Title: Orc3, Origin recognition complex subunit 3 in Mus musculus

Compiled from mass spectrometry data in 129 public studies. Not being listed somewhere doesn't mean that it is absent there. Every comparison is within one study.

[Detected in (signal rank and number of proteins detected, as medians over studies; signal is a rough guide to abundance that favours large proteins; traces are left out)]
  MIN6 cells [no. 1600 of 8300 (1 study)]
  spermatocytes [no. 1500 of 7000 (1 study)]
  N9 microglia [no. 1500 of 6300 (1 study)]
  cytotoxic T cells [no. 1600 of 6800 (3 studies, 1100 to 2900)]
  gastruloids [no. 1500 of 5000 (1 study)]
  splenic red pulp macrophages [no. 1900 of 6400 (1 study)]
  pluripotent stem cells [no. 2200 of 7000 (1 study)]
  embryonic stem cells [no. 1900 of 4900 (22 studies, middle half 1500 to 2300)]
  spinal cord neural stem cells [no. 2000 of 5400 (1 study)]
  MH22a cells [no. 2200 of 6300 (1 study)]
  anterior presomitic mesoderm [no. 2400 of 7500 (1 study)]
  spermatogonia [no. 2200 of 5900 (2 studies, 2000 to 2400)]
  head [no. 2200 of 5800 (1 study)]
  retinal progenitor cells [no. 2100 of 4700 (1 study)]
  hepatoma cells [no. 2800 of 8600 (1 study)]
  spinal cord macrophages [no. 2800 of 8400 (1 study)]
  Neuro-2a cells [no. 2600 of 7200 (2 studies, 2600 to 2700)]
  ML-1 cells [no. 2600 of 7000 (1 study)]
  somites [no. 2700 of 7500 (1 study)]
  NSC-34 cells [no. 2500 of 6300 (1 study)]
  Th2 cells [no. 2800 of 7200 (2 studies, 2000 to 3600)]
  embryo head [no. 2900 of 7400 (1 study)]
  Ba/F3 cells [no. 2500 of 5300 (2 studies, 1900 to 3000)]
  CGR8 cells [no. 2600 of 6000 (1 study)]
  lymph node T cells [no. 2800 of 7000 (1 study)]
  embryo [no. 2600 of 5700 (1 study)]
  posterior presomitic mesoderm [no. 3000 of 7400 (1 study)]
  blood progenitor cells [no. 3200 of 8300 (1 study)]
  Hepa 1-6 cells [no. 3100 of 7800 (1 study)]
  fetal liver HSPCs [no. 2200 of 3800 (1 study)]
  T-cell blasts [no. 2300 of 4100 (1 study)]
  CD8+ T cells [no. 3100 of 7100 (9 studies, middle half 2200 to 3700)]
  E0771 cells [no. 2900 of 6000 (1 study)]
  B cells [no. 3000 of 6800 (2 studies, 1900 to 4200)]
  microglia [no. 3300 of 7400 (1 study)]
  spleen [no. 3500 of 8300 (3 studies, 3400 to 4900)]
  Th17 cells [no. 3000 of 6000 (1 study)]
  activated B cells [no. 3400 of 7800 (2 studies, 2900 to 3900)]
  full-grown oocytes [no. 2500 of 4200 (1 study)]
  mini-oocytes [no. 3000 of 6000 (1 study)]
  Y1 cells [no. 2300 of 3400 (1 study)]
  neocortex [no. 2800 of 5100 (1 study)]
  T cells [no. 3300 of 6800 (2 studies, 3100 to 3500)]
  immortalized macrophages [no. 2900 of 4900 (1 study)]
  C2C12 cells [no. 3500 of 7200 (1 study)]
  B16-F10 cells [no. 3600 of 7400 (1 study)]
  activated splenocytes [no. 3000 of 5000 (1 study)]
  neural stem cells [no. 3300 of 6000 (2 studies, 1900 to 4800)]
  CD4+ T cells [no. 3600 of 7100 (5 studies, 3300 to 5100)]
  IMG microglial cells [no. 3800 of 7800 (2 studies, 3700 to 3900)]
  RAW264.7 cells [no. 3200 of 5300 (3 studies, 2200 to 3800)]
  preCFU-E bone marrow progenitors [no. 2900 of 4400 (1 study)]
  embryonic fibroblasts [no. 3700 of 6900 (5 studies, 2200 to 5700)]
  Hoxb8 progenitor cells [no. 3100 of 4800 (1 study)]
  lung tumor [no. 3000 of 4400 (1 study)]
  hematopoietic progenitor cells [no. 3800 of 6600 (1 study)]
  round spermatids [no. 3900 of 7000 (1 study)]
  glomeruli [no. 4700 of 9700 (1 study)]
  muscle stem cells [no. 4000 of 6900 (1 study)]
  mIMCD3 cells [no. 3600 of 5400 (1 study)]
  cancer-associated fibroblasts [no. 3600 of 5500 (1 study)]
  colon epithelial cells [no. 3900 of 6200 (2 studies, 2900 to 4800)]
  BV-2 cells [no. 4100 of 7100 (2 studies, 3800 to 4500)]
  J774A.1 cells [no. 4000 of 5900 (1 study)]
  cortical astrocytes [no. 4300 of 6500 (1 study)]
  MutuDC cells [no. 4300 of 6400 (1 study)]
  fibroblasts [no. 4300 of 6400 (2 studies, 3100 to 5500)]
  spinal cord stem cell cultures [no. 4700 of 7700 (1 study)]
  immortalized bone marrow-derived macrophages [no. 4300 of 6300 (1 study)]
  NIH-3T3 cells [no. 4600 of 6800 (2 studies, 4500 to 4700)]
  testis [no. 4900 of 7200 (1 study)]
  bone marrow-derived macrophages [no. 5300 of 8000 (2 studies, 5200 to 5400)]
  thymus [no. 5600 of 8000 (1 study)]

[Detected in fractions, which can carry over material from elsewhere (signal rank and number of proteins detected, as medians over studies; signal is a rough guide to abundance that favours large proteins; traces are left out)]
  embryonic stem cells, mitotic chromosomes [no. 220 of 3100 (1 study)]
  embryonic stem cells, nuclear extract [no. 480 of 3200 (2 studies, 430 to 530)]
  pluripotent stem cells, chromatin [no. 680 of 5600 (1 study)]
  C2C12 cells, nucleus [no. 710 of 5800 (1 study)]
  embryonic stem cells, chromatin [no. 720 of 4200 (3 studies, 460 to 790)]
  embryonic stem cells, nucleus [no. 850 of 5400 (2 studies, 630 to 1100)]
  early differentiated embryonic stem cells, chromatin [no. 930 of 4200 (1 study)]
  epiblast stem cells, chromatin [no. 930 of 4000 (1 study)]
  bone marrow, cytoplasm [no. 1400 of 7300 (1 study)]

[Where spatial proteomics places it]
  nuclear chromatin [E14TG2a cells]
  chromatin [E14TG2a cells]

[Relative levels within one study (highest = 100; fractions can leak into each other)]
  fractions of neural stem cells: nucleus 100, whole 29, cytosol 7

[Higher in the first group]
  LPS + IL-4 stimulation vs naive [primary B cells from mouse lymph nodes, activated in culture]: 2.6-fold (n=3)
  activated vs naive [primary B cells from mouse lymph nodes]: 2.1-fold (n=3)
  LPS and IL-4 (24 h) vs naive [CD19+ B cells sorted from lymph nodes of adult C57BL/6 mice]: 2.1-fold (n=3)
  TLR9 ligand added vs none, in wild-type B cells stimulated with anti-IgM and anti-CD40 [splenic CD23+ B cells from mice, purified and stimulated in vitro]: 1.4-fold (n=4)
  anti-CD40 + IL-4 (40 h) vs naive [B cells purified from lymph nodes of adult C57BL/6 mice]: 1.9-fold (n=3)
  anti-IgM (40 h) vs naive [B cells purified from lymph nodes of adult C57BL/6 mice]: 2.5-fold (n=3)
  anti-IgM + anti-CD40 (40 h) vs naive [B cells purified from lymph nodes of adult C57BL/6 mice]: 3.2-fold (n=3)
  anti-IgM + anti-CD40 + IL-4 (40 h) vs naive [B cells purified from lymph nodes of adult C57BL/6 mice]: 2.5-fold (n=3)
  anti-IgM + IL-4 (40 h) vs naive [B cells purified from lymph nodes of adult C57BL/6 mice]: 1.8-fold (n=3)
  CD3/CD28 stimulation for 48 h vs not stimulated, Foxk1 knockout [CD8+ T cells from wild-type mice]: 2.1-fold (n=4)
  CYLD-deficient vs wild-type, day 4 of reprogramming [mouse embryonic fibroblasts and early iPSC colonies during reprogramming with Yamanaka factors]: 2.2-fold (n=3)
  Ndufs4 knockout vs non-targeting control [allograft tumors of mouse melanoma cells grown in C57BL/6 mice]: 1.7-fold (n=4)
  early pachytene vs zygotene spermatocytes [sorted male germ cells from mouse testis]: 7.1-fold (n=3)

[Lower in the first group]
  Usp30 knockout vs wild type, IL-2 maintained [in vitro activated cytotoxic T lymphocytes from mouse, maintained in IL-2]: 2.1-fold (n=4)
  E15.5 vs E14 [neocortex lysate of CD-1 mice]: 1.7-fold (n=3)
  round spermatids vs late diplotene spermatocytes [sorted male germ cells from mouse testis]: 2-fold (n=3)
  anti-IL-17RA antibody vs vehicle gel, both with imiquimod [back skin of adult mice]: 1.6-fold (n=6)
  zygotene vs leptotene spermatocytes [sorted male germ cells from mouse testis]: 41-fold (n=3)
  4 weeks vs 1 week of age [spleen of C57BL/6J mice]: 1.8-fold (n=10)
  8 weeks vs 4 weeks of age [spleen of C57BL/6J mice]: 1.6-fold (n=10)

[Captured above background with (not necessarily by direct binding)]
  HA-IKZF1 wild-type pull-down vs control cells pull-down [anti-HA pull-downs from mouse B3 pre-B cells]: quantified only in IKZF1 wild type (n=3)
  CBX1 reader-BASU pull-down vs nuclear BASU alone [streptavidin pull-downs of nuclear lysates from mouse embryonic stem cells expressing BASU-tagged constructs]: quantified only in CBX1 reader (n=4)
  MBD1 MBD reader-BASU pull-down vs nuclear BASU alone [streptavidin pull-downs of nuclear lysates from mouse embryonic stem cells expressing BASU-tagged constructs]: 3.3-fold (n=4)
  flow-sorted mitotic chromosomes vs mitotic lysate pellet [mitotic lysate pellet of metaphase-arrested mouse E14Tg2a embryonic stem cells]: 6-fold (n=3)
  H3K9me3-targeted ProtA-Turbo vs IgG-targeted control, in Suv39h wild-type cells [streptavidin pull-downs after antibody-targeted ProtA-Turbo biotinylation in mouse embryonic stem cells]: 5.6-fold (n=2)
  H3K9me3-targeted ProtA-Turbo vs IgG-targeted control, in Suv39h1/2 double knockout cells [streptavidin pull-downs after antibody-targeted ProtA-Turbo biotinylation in mouse embryonic stem cells]: 3.3-fold (n=3)
  full-length ZFP57-TurboID pull-down vs TurboID alone [streptavidin pull-downs of biotinylated proteins from nuclei of mouse embryonic stem cells]: 3-fold (n=4)
  MCM2-TurboID pull-down vs control [streptavidin pull-downs of biotinylated proteins from S-phase synchronized mouse NIH3T3 cells]: quantified only in MCM2 (n=2)
  POLE3-TurboID pull-down vs control [streptavidin pull-downs of biotinylated proteins from S-phase synchronized mouse NIH3T3 cells]: quantified only in POLE3 (n=2)
  POLE4-TurboID pull-down vs control [streptavidin pull-downs of biotinylated proteins from S-phase synchronized mouse NIH3T3 cells]: quantified only in POLE4 (n=2)

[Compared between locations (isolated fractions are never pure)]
  nuclear extract vs cytosolic fraction [fractions of E14 mouse embryonic stem cells]: quantified only in Nuclear extract (n=2)
  nucleus vs whole cell input [mouse neural stem cells]: 3.5-fold higher (n=4)
  nucleus vs cytosol [mouse neural stem cells]: 15-fold higher (n=4)